Bud site selection protein RAX1 (RAX1) in Saccharomyces cerevisiae [Q08760]

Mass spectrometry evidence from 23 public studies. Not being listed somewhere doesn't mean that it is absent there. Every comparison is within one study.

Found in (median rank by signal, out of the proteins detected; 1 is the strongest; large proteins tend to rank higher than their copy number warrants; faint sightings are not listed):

- cultured cells; rank 2700 of 4000 (11 studies, middle half 2400 to 2800)

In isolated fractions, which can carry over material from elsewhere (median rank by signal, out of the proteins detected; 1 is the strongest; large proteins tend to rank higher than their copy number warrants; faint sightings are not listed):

- cultured cells, vacuolar membrane; rank 490 of 2600 (1 study)
- cultured cells, ER membranes, Rtn1 immunoisolation; rank 510 of 2300 (1 study)
- cultured cells, ER membranes, Elo3 immunoisolation; rank 530 of 2100 (1 study)
- cultured cells, carbonate-washed membranes; rank 790 of 2900 (1 study)
- cultured cells, mitochondria; rank 840 of 2800 (1 study)
- cultured cells, chromatin; rank 1100 of 4600 (1 study)

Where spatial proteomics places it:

- plasma membrane; yeast cells

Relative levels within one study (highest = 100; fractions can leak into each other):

- fractions of cultured cells: ER membranes, Rtn1 immunoisolation 100, carbonate-washed membranes 54, crude membranes 23, whole 11

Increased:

- oleate vs glucose as carbon source — whole cells of Saccharomyces cerevisiae strain BY4741 — 1.7-fold (n=4)

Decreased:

- Zeocin vs untreated, in wild-type cells — chromatin fraction of alpha-factor G1-arrested Saccharomyces cerevisiae cells — 1.3-fold (n=3)
- pho81 deletion vs wild type, both under phosphate starvation — Saccharomyces cerevisiae W303-derived yeast cells — 1.8-fold (n=3)

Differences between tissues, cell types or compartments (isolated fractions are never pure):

- Elo3-isolated ER membranes vs whole cell lysate — Saccharomyces cerevisiae cells expressing Elo3 bait grown in SCD complete medium — 11-fold higher (n=3)
- Rtn1-isolated ER membranes vs whole cell lysate — Saccharomyces cerevisiae cells expressing Rtn1 bait grown in SCD complete medium — 11-fold higher (n=3)

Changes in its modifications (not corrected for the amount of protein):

- S10 phosphorylation (Q08760): heat shock vs exponential growth, both untreated — Saccharomyces cerevisiae cells grown in SD medium — quantified only in exponential untreated (n=3)
- S10 phosphorylation (Q08760): starvation vs exponential growth — Saccharomyces cerevisiae BY4741 cells — 7.4-fold lower (n=2)
- S129 phosphorylation (Q08760): rim15 deletion vs wild type, both treated with rapamycin for 1 h — Saccharomyces cerevisiae cells grown in synthetic dextrose complete medium — 2.2-fold lower (n=3)
- S129 phosphorylation (Q08760): rapamycin for 1 h vs untreated, in npr1 deletion cells — Saccharomyces cerevisiae cells grown in synthetic dextrose complete medium — 1.6-fold higher (n=3)
- S129 phosphorylation (Q08760): nitrogen starvation vs exponential growth, wild type — Saccharomyces cerevisiae wild-type cells grown in synthetic dextrose complete medium — 2-fold higher (n=6)
- S6 phosphorylation (Q08760): nitrogen starvation vs exponential growth, wild type — Saccharomyces cerevisiae wild-type cells grown in synthetic dextrose complete medium — 1.7-fold lower (n=6)